**ANKRD13A, Ankyrin repeat domain 13A, Bos taurus**

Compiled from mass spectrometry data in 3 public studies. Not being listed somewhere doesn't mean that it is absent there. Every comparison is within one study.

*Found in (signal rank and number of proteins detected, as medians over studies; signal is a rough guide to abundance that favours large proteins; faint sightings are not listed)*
* milk somatic cells: rank 960 of 1500 (1 study)
* submandibular gland: rank 1900 of 3100 (1 study)
* testis: rank 2800 of 4400 (1 study)